## Mtg1 Mitochondrial ribosome-associated GTPase 1 in Mus musculus

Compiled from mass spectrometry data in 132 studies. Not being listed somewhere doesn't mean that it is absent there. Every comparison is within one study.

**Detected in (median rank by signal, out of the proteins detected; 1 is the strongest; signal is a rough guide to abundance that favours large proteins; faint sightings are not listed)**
• kidney tubules; #1400 of 6100 (2 studies, 1400 to 1500)
• cardiomyocytes; #1900 of 5800 (2 studies, 1800 to 2000)
• brown adipose tissue; #2200 of 5300 (7 studies, 1800 to 3300)
• femur; #2600 of 6200 (1 study)
• heart left ventricle; #2300 of 4600 (2 studies, 2200 to 2300)
• right ventricle; #2500 of 4900 (3 studies, 2500 to 3000)
• BV-2 cells; #3400 of 8100 (1 study)
• hepatoma cells; #3500 of 8600 (1 study)
• J774A.1 cells; #3000 of 5900 (1 study)
• left ventricle; #2700 of 4900 (4 studies, 2300 to 3200)
• right atrium; #2900 of 5500 (2 studies, 2800 to 3100)
• Neuro-2a cells; #3400 of 7200 (2 studies, 2900 to 3900)
• left atrium; #2900 of 5300 (2 studies, 2800 to 3000)
• primary neurons; #3900 of 9200 (1 study)
• heart; #2900 of 4900 (8 studies, middle half 2600 to 3200)
• adipose tissue; #3400 of 6500 (1 study)
• kidney; #3400 of 6300 (10 studies, middle half 3300 to 3600)
• pancreas; #3900 of 7900 (1 study)
• liver; #3600 of 6700 (12 studies, middle half 2900 to 4400)
• cytotoxic T cells; #3600 of 6600 (1 study)
• soleus muscle; #3200 of 5000 (3 studies, 2800 to 3200)
• gonadal white adipocytes; #4000 of 7600 (1 study)
• embryonic stem cells; #3700 of 6600 (10 studies, middle half 3400 to 4200)
• immortalized bone marrow-derived macrophages; #3700 of 6300 (1 study)
• hepatocytes; #3900 of 7100 (2 studies, 3900 to 4000)
• RAW264.7 cells; #3700 of 6200 (1 study)
• activated CD4+ T cells; #3300 of 4800 (1 study)
• CD4+ T cells; #4100 of 7500 (2 studies, 3900 to 4300)
• Th17 cells; #3700 of 6000 (1 study)
• Th2 cells; #4100 of 7200 (1 study)
• neural progenitor cells; #3900 of 6300 (1 study)
• Hepa 1-6 cells; #4300 of 7800 (1 study)
• IMG microglial cells; #4300 of 7700 (2 studies, 4300 to 4400)
• hippocampal neurons; #4200 of 7300 (2 studies, 3800 to 4700)
• subcutaneous adipose tissue; #4700 of 8700 (1 study)
• hematopoietic progenitor cells; #4100 of 6600 (1 study)
• cancer-associated fibroblasts; #3800 of 5500 (1 study)
• lymph node T cells; #4300 of 7000 (1 study)
• blood progenitor cells; #4700 of 8300 (1 study)
• B16-F10 cells; #4500 of 7400 (1 study)
• cortical neurons; #4300 of 7000 (2 studies, 2800 to 5900)
• Ba/F3 cells; #4000 of 5700 (1 study)
• CD8+ T cells; #4500 of 7400 (6 studies, 2200 to 5000)
• NSC-34 cells; #4300 of 6300 (1 study)
• activated B cells; #4700 of 7800 (2 studies, 4500 to 4900)
• pancreatic islets; #4900 of 8500 (2 studies, 4300 to 5600)
• visceral adipose tissue; #5000 of 8700 (1 study)
• diaphragm; #4200 of 6100 (1 study)
• spinal cord stem cell cultures; #4800 of 7700 (1 study)
• brain; #5100 of 8300 (5 studies, 2500 to 6800)
• intestinal epithelial cells; #4900 of 7300 (1 study)
• colon epithelial cells; #5000 of 7700 (1 study)
• pluripotent stem cells; #4800 of 7000 (1 study)
• embryonic fibroblasts; #5400 of 8300 (2 studies, 5200 to 5600)
• T cells; #5100 of 7400 (1 study)
• spinal cord macrophages; #5600 of 8400 (1 study)
• cerebral cortex; #5800 of 8600 (1 study)
• MIN6 cells; #5800 of 8300 (1 study)

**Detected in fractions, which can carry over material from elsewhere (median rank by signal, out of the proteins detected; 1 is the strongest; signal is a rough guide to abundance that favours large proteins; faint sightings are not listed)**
• brown adipose tissue, mitochondria; #970 of 4300 (1 study)
• pluripotent stem cells, chromatin; #1400 of 5600 (1 study)

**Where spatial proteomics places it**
• mitochondrion; liver, E14TG2a cells

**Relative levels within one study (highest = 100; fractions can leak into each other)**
• BV-2 cells 100, microglia 5
• kidney 100, liver 61, brain 46
• fractions of neural stem cells: nucleus 100, whole 45, cytosol 29
• fractions of 4T1 cells: motile vesicles 100, 2800 g pellet 69, blebbisomes 63, small extracellular vesicles 38, down to large extracellular vesicles 34

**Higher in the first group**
• primary B cells from mouse lymph nodes, activated in culture; LPS + IL-4 stimulation vs naive: 3.6-fold (n=3)
• CD19+ B cells sorted from lymph nodes of adult C57BL/6 mice; LPS and IL-4 (24 h) vs naive: 2.3-fold (n=3)
• splenic CD23+ B cells from mice, purified and stimulated in vitro; TLR9 ligand added vs none, in wild-type B cells stimulated with anti-IgM and anti-CD40: 1.3-fold (n=4)
• splenic CD23+ B cells from mice, purified and stimulated in vitro; TLR9 ligand added vs none, in Rock1 knockout B cells stimulated with anti-IgM and anti-CD40: 1.3-fold (n=4)
• B cells purified from lymph nodes of adult C57BL/6 mice; anti-CD40 + IL-4 (40 h) vs naive: 1.7-fold (n=3)
• B cells purified from lymph nodes of adult C57BL/6 mice; anti-IgM + anti-CD40 (40 h) vs naive: 3-fold (n=3)
• B cells purified from lymph nodes of adult C57BL/6 mice; anti-IgM + anti-CD40 + IL-4 (40 h) vs naive: 3.2-fold (n=3)
• B cells purified from lymph nodes of adult C57BL/6 mice; anti-IgM + IL-4 (40 h) vs naive: 2.2-fold (n=3)
• membrane fraction of bone marrow cells from INR leukemic mice co-cultured with bone marrow endothelial cells; Compound 27 Elovl1 inhibitor (7 days) vs vehicle: 1.6-fold (n=3)
• primary CD4+ T cells from mice transduced with an empty vector; CD3/CD28 activation for 48 h vs non-stimulated, empty vector: 1.6-fold (n=4)
• CD8+ T cells from wild-type mice; CD3/CD28 stimulation for 48 h vs not stimulated, Foxk1 knockout: 1.7-fold (n=4)
• EpCAM+ colonic epithelial cells sorted from distal colon of C57BL/6 mice; CRM12 C. rodentium-attached cells (6 dpi) vs uninfected: 1.4-fold (n=3)
• mouse embryonic fibroblasts and early iPSC colonies during reprogramming with Yamanaka factors; CYLD-deficient vs wild-type, day 4 of reprogramming: 1.7-fold (n=3)
• mouse embryonic fibroblasts and early iPSC colonies during reprogramming with Yamanaka factors; day 3 vs day 0 of reprogramming, wild-type: 2.7-fold (n=3)
• mouse embryonic fibroblasts and early iPSC colonies during reprogramming with Yamanaka factors; day 3 vs day 0 of reprogramming, CYLD-deficient: 2.4-fold (n=3)
• ultrapure mitochondria isolated from hearts of 17-week-old mice; Ssbp1 knockout vs control: 1.9-fold (n=5)
• NP-40 soluble fraction of left ventricles of 14-17 week old mice; Rbm20 P635L knock-in vs wild type: 1.5-fold (n=6)
• NP-40 soluble fraction of left ventricles of 14-17 week old mice; Rbm20 R636Q knock-in vs wild type: 1.7-fold (n=6)
• immortalised bone marrow-derived macrophages (iBMDM) from mice, control sgRNA; LPS (12 h) vs untreated: 2.4-fold (n=4)
• intestinal epithelial cells isolated from the colon of mice; wild-type Citrobacter rodentium infection vs uninfected: 1.4-fold (n=2)
• kidney of C57BL/6J mice; 4 weeks vs 1 week of age: 1.8-fold (n=10)
• liver of mice; liver-specific Lonp1 knockout vs wild type: 4.2-fold (n=3)
• allograft tumors of mouse melanoma cells grown in C57BL/6 mice; Ndufs4 knockout vs non-targeting control: 1.3-fold (n=4)
• sorted male germ cells from mouse testis; zygotene vs leptotene spermatocytes: 1.6-fold (n=3)
• sorted male germ cells from mouse testis; early pachytene vs zygotene spermatocytes: 1.5-fold (n=3)
• subcutaneous white adipose tissue of male C57BL/6J mice; cold (5 °C) vs thermoneutral (30 °C), 3 weeks: 3.3-fold (n=5)

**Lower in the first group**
• in vitro activated cytotoxic T lymphocytes from mouse, maintained in IL-2; Usp30 knockout vs wild type, IL-2 maintained: 3.5-fold (n=4)
• in vitro activated cytotoxic T lymphocytes from mouse, maintained in IL-2; Usp30 knockout vs wild type, both restimulated with anti-CD3 for 4.5 h: 1.9-fold (n=4)
• in vitro activated cytotoxic T lymphocytes from mouse, maintained in IL-2; Usp30 knockout vs wild type, both restimulated with anti-CD3 for 4.5 h plus cycloheximide: 1.7-fold (n=4)
• mouse embryonic stem cell-derived gastruloids; 120 h vs 0 h: quantified only in 0 h (n=3)
• livers of adult female mice after 24 h fasting; hepatocyte Tsc1 knockout with RagA GTP vs wild type: 1.4-fold (n=4)
• mouse macrophages in culture; Neisseria OMVs (50 µg/mL, 24 h) vs PBS: 1.9-fold (n=3)
• spleen of C57BL/6J mice; 4 weeks vs 1 week of age: 1.6-fold (n=10)

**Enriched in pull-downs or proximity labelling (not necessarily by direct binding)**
• nucleic acid affinity pull-downs from lysates of mouse RAW 264.7 macrophages; double-stranded ISD vs single-stranded ISD DNA: 4.7-fold (n=4)

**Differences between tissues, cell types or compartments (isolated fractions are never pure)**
• extracellular vesicles from mouse 4T1 breast cancer cells; MoVes vs small EVs: 2.8-fold higher (n=3)
• extracellular vesicles from mouse 4T1 breast cancer cells; MoVes vs large EVs: 2.5-fold higher (n=3)
• Mus musculus; kidney vs brain: 2.2-fold higher (n=2)
• Mus musculus nuclear extract; kidney vs liver, ZT10: 1.9-fold higher (n=3)
• heart tissue of mice; left atrium vs left ventricle: 1.6-fold lower (n=3)
• mouse neural stem cells; nucleus vs whole cell input: 2-fold higher (n=4)
• mouse neural stem cells; nucleus vs cytosol: 3.2-fold higher (n=4)
• heart tissue of mice; right atrium vs right ventricle: 1.6-fold lower (n=3)